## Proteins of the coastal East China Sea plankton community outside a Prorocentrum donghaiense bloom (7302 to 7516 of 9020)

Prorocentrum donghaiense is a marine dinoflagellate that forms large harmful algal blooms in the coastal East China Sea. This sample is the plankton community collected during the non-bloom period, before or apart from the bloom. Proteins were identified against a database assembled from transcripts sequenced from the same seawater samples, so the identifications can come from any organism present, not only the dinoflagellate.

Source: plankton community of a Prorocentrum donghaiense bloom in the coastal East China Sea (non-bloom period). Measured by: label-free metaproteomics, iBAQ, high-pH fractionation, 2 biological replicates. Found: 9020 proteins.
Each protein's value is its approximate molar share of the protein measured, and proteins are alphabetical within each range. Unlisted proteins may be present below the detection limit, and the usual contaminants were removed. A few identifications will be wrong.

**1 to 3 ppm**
- CL10042.Contig1_All (1-636 52 1959 AAA+-type ATPase) from Emiliania huxleyi
- CL1051.Contig2_All
- CL11021.Contig3_All (1-475 189 1613 hypothetical protein VOLCADRAFT_58517) from Volvox carteri
- CL11757.Contig2_All (1-462 56 1441 mitochondrial ubiquinol cytochrome c oxidoreductase core beta subunit-like protein 5) from Karlodinium veneficum
- CL12401.Contig4_All (1-405 179 1393 dynamin-related GTPase) from Chlamydomonas reinhardtii
- CL13020.Contig2_All (1-329 253 1239 PREDICTED: guanine nucleotide-binding protein-like 3 homolog) from Nelumbo nucifera
- CL1329.Contig2_All (1-361 34 1116 chloroplast soluble peridinin-chlorophyll a-binding protein precursor) from Symbiodinium sp. clade B isolate Pk702
- CL13606.Contig1_All (1-213 127 765 phospholipase/carboxylesterase) from Helicosporidium sp. ATCC 50920
- CL14525.Contig8_All (1-382 131 1276 TKL protein kinase) from Phytophthora parasitica
- CL14864.Contig2_All (1-244 522 1253 predicted protein, partial) from Micromonas sp. RCC299
- CL15038.Contig1_All (1-331 59 1051 hypothetical protein THAOC_33975) from Thalassiosira oceanica
- CL1521.Contig3_All (1-376 23 1150 predicted protein) from Hordeum vulgare
- CL15339.Contig11_All (1-319 69 1025 hypothetical protein THAOC_08069) from Thalassiosira oceanica
- CL15405.Contig1_All (1-191 540 1112 hypothetical protein AURANDRAFT_72715, partial) from Aureococcus anophagefferens
- CL15449.Contig1_All (1-681 9 2051 predicted protein) from Micromonas sp. RCC299
- CL1590.Contig2_All (1-212 71 706 carboxymuconolactone decarboxylase) from Emiliania huxleyi
- CL1680.Contig2_All (1-689 523 2589 hypothetical protein EMIHUDRAFT_468499) from Emiliania huxleyi
- CL17278.Contig1_All (1-386 342 1499 protochlorophyllide reductase chloroplast precursor) from Physcomitrella patens
- CL1799.Contig1_All (1-210 110 739 hypothetical protein EMIHUDRAFT_444876) from Emiliania huxleyi
- CL18737.Contig3_All (1-493 19 1497 calcium-dependent protein kinase) from Nannochloropsis gaditana
- CL19133.Contig4_All (1-431 16 1308 hypothetical protein AURANDRAFT_26418, partial) from Aureococcus anophagefferens
- CL19200.Contig2_All (1-221 1 663 hypothetical protein THAOC_31231) from Thalassiosira oceanica
- CL1943.Contig6_All (1-458 222 1595 CAMK protein kinase) from Saprolegnia parasitica
- CL19700.Contig4_All (1-1561 755 5437 hypothetical protein L917_20686) from Phytophthora parasitica
- CL2037.Contig8_All (1-358 3 1076 cystathionine beta-lyase) from Thalassiosira pseudonana
- CL21365.Contig1_All (1-330 12 1001 plastid oxygen-evolving enhancer 1-2 precursor) from Heterocapsa triquetra
- CL21503.Contig1_All (1-883 900 3548 hypothetical protein GUITHDRAFT_164559) from Guillardia theta
- CL21597.Contig1_All (1-368 2 1105 hypothetical protein JCGZ_00454) from Jatropha curcas
- CL22084.Contig4_All (1-544 2 1633 predicted protein) from Micromonas sp. RCC299
- CL23413.Contig4_All (1-335 124 1128 chloroplast phosphoglycerate kinase) from Heterocapsa triquetra
- CL23788.Contig2_All (1-281 89 931 hypothetical protein GUITHDRAFT_84771) from Guillardia theta
- CL24377.Contig2_All (1-783 67 2415 hypothetical protein VOLCADRAFT_90875) from Volvox carteri
- CL24963.Contig2_All (1-225 131 805 hypothetical protein AURANDRAFT_58655) from Aureococcus anophagefferens
- CL26564.Contig2_All
- CL27358.Contig3_All (1-185 74 628 protein disulfide-isomerase-like protein EhSep2 precursor) from Karlodinium veneficum
- CL27532.Contig4_All (1-257 180 950 hypothetical protein PPTG_14480) from Phytophthora parasitica
- CL2892.Contig1_All (1-208 87 710 ATP-dependent, proteolytic subunit) from Chroomonas mesostigmatica
- CL2950.Contig1_All (1-417 223 1473 predicted protein) from Micromonas pusilla
- CL29973.Contig1_All (1-386 80 1237 hypothetical protein SDRG_05689) from Saprolegnia diclina
- CL30003.Contig1_All (1-772 273 2588 predicted protein) from Thalassiosira pseudonana
- CL32791.Contig1_All (1-135 106 510 hypothetical protein MIMGU_mgv1a015813mg) from Erythranthe guttata
- CL33498.Contig1_All (1-365 372 1466 predicted protein) from Phaeodactylum tricornutum
- CL35205.Contig2_All (1-594 91 1872 hypothetical protein SELMODRAFT_439841) from Selaginella moellendorffii
- CL35436.Contig1_All from Chondrus crispus
- CL38003.Contig2_All (1-938 1757 4570 hypothetical protein SPRG_14741) from Saprolegnia parasitica
- CL39863.Contig2_All (1-786 4 2361 hypothetical protein CHLNCDRAFT_134820) from Chlorella variabilis
- CL40339.Contig4_All (1-790 176 2545 RmlC-like jelly roll fold) from Ostreococcus tauri
- CL41203.Contig2_All (1-674 114 2135 unnamed protein product) from Blastocystis hominis
- CL41985.Contig1_All (1-644 1752 3683 hypothetical protein AURANDRAFT_24645) from Aureococcus anophagefferens
- CL43069.Contig1_All (1-109 6 332 hypothetical protein THAOC_04852) from Thalassiosira oceanica
- CL44173.Contig1_All (1-354 763 1824 unnamed protein product) from Albugo candida
- CL46331.Contig3_All (1-1358 244 4317 xanthine dehydrogenase) from Nannochloropsis gaditana
- CL46643.Contig6_All
- CL46653.Contig2_All (1-191 90 662 hypothetical protein THAPSDRAFT_268840) from Thalassiosira pseudonana
- CL46994.Contig1_All (1-653 230 2188 PREDICTED: putative leucine-rich repeat-containing protein DDB_G0290503-like isoform X1) from Glycine max
- CL47763.Contig3_All (1-277 346 1176 hypothetical protein AURANDRAFT_13224, partial) from Aureococcus anophagefferens
- CL48943.Contig2_All
- CL51833.Contig1_All (1-600 152 1951 hypothetical protein EMIHUDRAFT_226193) from Emiliania huxleyi
- CL5199.Contig1_All (1-445 85 1419 Helicase, C-terminal) from Ostreococcus tauri
- CL52273.Contig2_All (1-502 131 1636 predicted protein) from Thalassiosira pseudonana
- CL52862.Contig2_All (1-254 358 1119 hypothetical protein AALP_AA8G036700) from Arabis alpina
- CL53192.Contig2_All (1-365 387 1481 PREDICTED: lactation elevated protein 1-like) from Pyrus x
- CL53452.Contig1_All (1-399 124 1320 Myo-inositol dehydrogenase myo-inositol dehydrogenase) from Ectocarpus siliculosus
- CL54473.Contig2_All (1-271 284 1096 hypothetical protein CISIN_1g0428232mg, partial) from Citrus sinensis
- CL57086.Contig1_All (1-127 351 731 unknown) from Prorocentrum minimum
- CL57890.Contig2_All (1-444 269 1600 hypothetical protein EMIHUDRAFT_450226) from Emiliania huxleyi
- CL58137.Contig1_All (1-574 1 1722 predicted protein) from Hordeum vulgare
- CL59506.Contig4_All (1-128 18 401 40S ribosomal protein S16) from Aphanomyces invadans
- CL60265.Contig3_All (1-325 207 1181 dTDP-glucose 4,6-dehydratase) from Emiliania huxleyi
- CL60621.Contig2_All (1-524 247 1818 conserved unknown protein (Partial)) from Ectocarpus siliculosus
- CL61392.Contig2_All (1-247 50 790 N-acylneuraminate cytidylyltransferase) from Emiliania huxleyi
- CL6182.Contig1_All (1-199 13 609 hypothetical protein THAOC_34879) from Thalassiosira oceanica
- CL62467.Contig1_All (1-368 1237 2340 hypothetical protein THAOC_07218, partial) from Thalassiosira oceanica
- CL64287.Contig1_All (1-769 165 2471 conserved unknown protein) from Ectocarpus siliculosus
- CL64798.Contig1_All (1-259 281 1057 hypothetical protein POPTR_0001s17980g) from Populus trichocarpa
- CL64931.Contig2_All (1-805 78 2492 hypothetical protein THAPSDRAFT_267952) from Thalassiosira pseudonana
- CL65309.Contig2_All (1-551 168 1820 hypothetical protein SPRG_01820) from Saprolegnia parasitica
- CL65591.Contig3_All (1-282 1 846 chloroplast geranylgeranyl reductase/hydrogenase) from Heterocapsa triquetra
- CL66319.Contig2_All (1-1267 77 3877 intraflagellar transport protein 122) from Chlamydomonas reinhardtii
- CL67033.Contig2_All (1-303 6 914 conserved hypothetical protein) from Ricinus communis
- CL67804.Contig2_All (1-444 80 1411 hypothetical protein H257_08661) from Aphanomyces astaci
- CL68360.Contig1_All (1-371 19 1131 PREDICTED: 60S ribosomal protein L4-like) from Citrus sinensis
- CL68926.Contig10_All (1-335 2 1006 hypothetical protein GUITHDRAFT_155759) from Guillardia theta
- CL68943.Contig1_All_1
- CL7288.Contig2_All (1-550 6 1655 hypothetical protein AURANDRAFT_71695) from Aureococcus anophagefferens
- CL7621.Contig2_All (1-276 201 1028 aldose-1-epimerase) from Thalassiosira pseudonana
- CL7796.Contig1_All (1-161 439 921 predicted protein, partial) from Micromonas pusilla
- CL8262.Contig2_All (1-214 738 1379 hypothetical protein Naga_100011g69) from Nannochloropsis gaditana
- CL9187.Contig3_All (1-462 68 1453 predicted protein) from Thalassiosira pseudonana
- CL9227.Contig6_All (1-999 555 3551 ABC transporter C family protein) from Bathycoccus prasinos
- CL9332.Contig3_All (1-336 39 1046 malate dehydrogenase) from Heterocapsa triquetra
- CL9560.Contig5_All (1-353 43 1101 PREDICTED: pumilio homolog 5) from Vitis vinifera
- CL9626.Contig3_All
- Unigene100795_All (1-393 144 1322 cystathionine gamma-lyase) from Galdieria sulphuraria
- Unigene101531_All (1-511 115 1647 PREDICTED: uncharacterized protein LOC104606051 isoform X2) from Nelumbo nucifera
- Unigene102249_All (1-464 115 1506 hypothetical protein EMIHUDRAFT_430284) from Emiliania huxleyi
- Unigene103740_All (1-196 424 1011 hypothetical protein EMIHUDRAFT_247461) from Emiliania huxleyi
- Unigene103933_All (1-295 34 918 hypothetical protein CHLNCDRAFT_37095) from Chlorella variabilis
- Unigene106222_All (1-173 37 555 ribosomal protein S9, component of cytosolic 80S ribosome and 40S small subunit) from Chlamydomonas reinhardtii
- Unigene109762_All (1-79 2 238 hypothetical protein AURANDRAFT_17267, partial) from Aureococcus anophagefferens
- Unigene117059_All (1-395 1527 2711 probable fumerate reductase) from Heterocapsa triquetra
- Unigene117088_All (1-629 97 1983 molecular chaperone DnaK) from Galdieria sulphuraria
- Unigene117275_All (1-482 303 1748 hypothetical protein EMIHUDRAFT_210706) from Emiliania huxleyi
- Unigene117986_All (1-1848 80 5623 PREDICTED: translational activator GCN1-like, partial) from Oryza brachyantha
- Unigene118751_All (1-531 128 1720 predicted protein) from Phaeodactylum tricornutum
- Unigene119191_All (1-397 106 1296 hypothetical protein AURANDRAFT_28607) from Aureococcus anophagefferens
- Unigene119337_All (1-301 55 957 hypothetical protein Tb10.6k15.3460) from Alexandrium fundyense
- Unigene119964_All_1
- Unigene120778_All (1-416 58 1305 polynucleotide kinase 3&apos) from Aphanomyces invadans
- Unigene121288_All (1-439 77 1393 PREDICTED: probable aspartyl aminopeptidase) from Nicotiana tomentosiformis
- Unigene121349_All (1-413 76 1314 predicted protein) from Physcomitrella patens
- Unigene126835_All (1-321 7 969 pfkb-like carbohydrate kinase family protein) from Nannochloropsis gaditana
- Unigene127926_All from Brassica napus
- Unigene129115_All_2
- Unigene136360_All (1-266 44 841 manganese superoxide dismutase) from Ectocarpus siliculosus
- Unigene136801_All from Symbiodinium sp. C3
- Unigene139479_All (1-280 126 965 3-hydroxyisobutyrate dehydrogenase, putative) from Phytophthora infestans
- Unigene140348_All (1-254 108 869 hypothetical protein EMIHUDRAFT_451516) from Emiliania huxleyi
- Unigene141655_All (1-186 131 688 Peroxyredoxin) from Ectocarpus siliculosus
- Unigene142552_All (1-338 79 1092 hypothetical protein EMIHUDRAFT_432280) from Emiliania huxleyi
- Unigene145339_All (1-321 2 964 predicted protein) from Phaeodactylum tricornutum
- Unigene146701_All
- Unigene156858_All (1-484 2 1453 hypothetical protein COCSUDRAFT_61298) from Coccomyxa subellipsoidea
- Unigene1569_All (1-318 153 1106 cysteine proteinase) from Oxyrrhis marina
- Unigene157731_All (1-433 792 2090 hypothetical protein PPTG_18731) from Phytophthora parasitica
- Unigene157773_All (1-685 326 2380 hypothetical protein GUITHDRAFT_94450) from Guillardia theta
- Unigene161888_All (1-199 187 783 hypothetical protein GUITHDRAFT_106163) from Guillardia theta
- Unigene162846_All (1-191 13 585 predicted protein) from Thalassiosira pseudonana
- Unigene165236_All (1-199 3 599 component of cytosolic 80S ribosome and 60S large subunit) from Volvox carteri
- Unigene166874_All
- Unigene169260_All (1-243 96 824 hypothetical protein PHYSODRAFT_302059) from Phytophthora sojae
- Unigene176656_All (1-454 209 1570 CAMK/CDPK protein kinase) from Aphanomyces astaci
- Unigene177368_All (1-492 55 1530 calcium-dependent protein) from Nannochloropsis gaditana
- Unigene181222_All (1-285 64 918 predicted protein) from Physcomitrella patens
- Unigene187835_All (1-205 59 673 glutathione s) from Nannochloropsis gaditana
- Unigene200524_All
- Unigene20886_All (1-224 191 862 hypothetical protein GUITHDRAFT_87366) from Guillardia theta
- Unigene21116_All (1-716 444 2591 Anxa6 protein) from Ectocarpus siliculosus
- Unigene21399_All (1-519 201 1757 PREDICTED: phosphoacetylglucosamine mutase-like) from Pyrus x
- Unigene21697_All (1-281 1289 2131 PREDICTED: serine protease SPPA, chloroplastic-like) from Musa acuminata
- Unigene22240_All (1-454 7 1368 PREDICTED: uncharacterized protein LOC101307587) from Fragaria vesca
- Unigene22954_All (1-249 151 897 predicted protein) from Physcomitrella patens
- Unigene2347_All (1-532 305 1900 hypothetical protein SDRG_12931) from Saprolegnia diclina
- Unigene23725_All (1-236 8 715 hypothetical protein GUITHDRAFT_160757) from Guillardia theta
- Unigene238783_All (1-171 1 513 hypothetical protein MIMGU_mgv1a010432mg) from Erythranthe guttata
- Unigene24127_All (1-596 216 2003 hypothetical protein AMTR_s00096p00079870) from Amborella trichopoda
- Unigene244235_All (1-426 25 1302 elongation factor Tu, partial) from Phytophthora parasitica
- Unigene24533_All (1-453 169 1527 hypothetical protein EMIHUDRAFT_97369) from Emiliania huxleyi
- Unigene24788_All (1-282 165 1010 conserved hypothetical protein) from Albugo laibachii
- Unigene25003_All (1-619 184 2040 unnamed protein product) from Triticum aestivum
- Unigene25254_All (1-485 188 1642 hypothetical protein PHYSODRAFT_499593) from Phytophthora sojae
- Unigene26089_All (1-440 236 1555 PREDICTED: mitochondrial-processing peptidase subunit alpha-like) from Brachypodium distachyon
- Unigene2616_All (1-160 235 714 hypothetical protein GUITHDRAFT_95857) from Guillardia theta
- Unigene26202_All (1-275 134 958 cyclophilin ABH, partial) from Guillardia theta
- Unigene26253_All_1
- Unigene280458_All (1-223 39 707 hypothetical protein H310_12576) from Aphanomyces invadans
- Unigene282295_All (1-151 14 466 mitochondrial succinate dehydrogenase iron-sulphur subunit-like protein 2) from Karlodinium veneficum
- Unigene28804_All (1-215 17 661 conserved unknown protein) from Ectocarpus siliculosus
- Unigene368293_All (1-387 188 1348 sulfate adenylyltransferase, putative) from Ricinus communis
- Unigene370449_All (1-106 15 332 hypothetical protein EMIHUDRAFT_464234) from Emiliania huxleyi
- Unigene399535_All (1-173 29 547 hypothetical protein GUITHDRAFT_104469) from Guillardia theta
- Unigene40584_All (1-612 219 2054 hypothetical protein Esi_0131_0074) from Ectocarpus siliculosus
- Unigene40642_All (1-477 3 1433 hypothetical protein VOLCADRAFT_56991) from Volvox carteri
- Unigene4122_All
- Unigene41790_All (1-199 78 674 hypothetical protein EMIHUDRAFT_101973) from Emiliania huxleyi
- Unigene42961_All (1-265 216 1010 hypothetical protein EMIHUDRAFT_362921) from Emiliania huxleyi
- Unigene43840_All (1-193 43 621 hypothetical protein GUITHDRAFT_48118, partial) from Guillardia theta
- Unigene44206_All (1-216 13 660 hypothetical protein EMIHUDRAFT_417423) from Emiliania huxleyi
- Unigene443341_All (1-307 176 1096 enoyl-acp reductase) from Phaeodactylum tricornutum
- Unigene4440_All (1-294 3 884 hypothetical protein GUITHDRAFT_107221) from Guillardia theta
- Unigene45364_All
- Unigene46123_All (1-319 5 961 hypothetical protein F442_12383) from Phytophthora parasitica
- Unigene50440_All (1-126 63 440 dead box family RNA helicase) from Thalassiosira pseudonana
- Unigene5278_All (1-144 62 493 predicted protein) from Phaeodactylum tricornutum
- Unigene53_All (1-320 2 961 light-harvesting polyprotein precursor) from Amphidinium carterae
- Unigene55977_All (1-130 65 454 predicted protein) from Hordeum vulgare
- Unigene59694_All (1-265 189 983 hypothetical protein AURANDRAFT_13380, partial) from Aureococcus anophagefferens
- Unigene59719_All
- Unigene60151_All (1-284 199 1050 hypothetical protein COCSUDRAFT_64509) from Coccomyxa subellipsoidea
- Unigene60216_All (1-1114 96 3437 predicted protein) from Physcomitrella patens
- Unigene60442_All (1-548 1902 3545 predicted protein) from Micromonas sp. RCC299
- Unigene60537_All (1-414 165 1406 hypothetical protein PHYSODRAFT_564954) from Phytophthora sojae
- Unigene6190_All (1-420 2 1261 hypothetical protein EMIHUDRAFT_446076) from Emiliania huxleyi
- Unigene623369_All (1-322 12 977 predicted protein) from Thalassiosira pseudonana
- Unigene62475_All (1-462 28 1413 predicted protein) from Micromonas sp. RCC299
- Unigene62487_All (1-253 86 844 hypothetical protein SPRG_05395) from Saprolegnia parasitica
- Unigene62718_All (1-505 979 2493 hypothetical protein AURANDRAFT_67269) from Aureococcus anophagefferens
- Unigene62791_All (1-280 35 874 protein arginine methyltransferase 6, partial) from Acorus calamus
- Unigene63212_All (1-109 112 438 predicted protein) from Physcomitrella patens
- Unigene63693_All (1-195 179 763 cytochrome b6/f complex iron-sulfur subunit, chloroplast precursor) from Micromonas pusilla
- Unigene65231_All (1-200 243 842 beta-phosphoglucomutase isoform 1) from Galdieria sulphuraria
- Unigene652916_All (1-919 90 2846 PREDICTED: N-alpha-acetyltransferase 16, NatA auxiliary subunit) from Pyrus x
- Unigene65727_All (1-381 16 1158 RmlC-like jelly roll fold) from Ostreococcus tauri
- Unigene670136_All (1-561 2 1684 cell division cycle protein 48) from Thalassiosira pseudonana
- Unigene673245_All
- Unigene675974_All (1-198 54 647 predicted protein) from Phaeodactylum tricornutum
- Unigene6812_All (1-382 258 1403 leucine-rich repeat-containing protein 2, lrrc2, putative) from Ricinus communis
- Unigene68631_All (1-270 58 867 flagellar associated protein) from Ectocarpus siliculosus
- Unigene68769_All (1-204 3 614 hypothetical protein AURANDRAFT_78109) from Aureococcus anophagefferens
- Unigene69030_All (1-553 36 1694 H+-or Na+-translocating f-type, v-type and A-type ATPase superfamily) from Micromonas sp. RCC299
- Unigene70047_All (1-472 128 1543 hypothetical protein GUITHDRAFT_145328) from Guillardia theta
- Unigene72034_All
- Unigene79316_All (1-846 6 2543 predicted protein) from Hordeum vulgare
- Unigene80467_All
- Unigene80825_All (1-189 151 717 methyltransferase domain-containing protein, partial) from Emiliania huxleyi
- Unigene82222_All (1-239 258 974 predicted protein) from Phaeodactylum tricornutum
- Unigene83899_All_1
- Unigene85010_All (1-314 31 972 hypothetical protein THAOC_17488) from Thalassiosira oceanica
- Unigene90795_All (1-144 36 467 Translation initiation factor eIF5A) from Chondrus crispus
- Unigene93957_All (1-502 66 1571 threonine synthase) from Thalassiosira pseudonana
- Unigene9405_All (1-302 104 1009 hypothetical protein THAOC_02602) from Thalassiosira oceanica
- Unigene9494_All (1-260 87 866 minus strand predicted protein) from Phaeodactylum tricornutum
- Unigene97817_All (1-136 486 893 hypothetical protein THAOC_29237) from Thalassiosira oceanica
- Unigene98015_All (1-439 1206 2522 serine hydroxymethyltransferase 2) from Chlamydomonas reinhardtii
- Unigene98819_All (1-1381 216 4358 PREDICTED: THO complex subunit 2-like) from Oryza brachyantha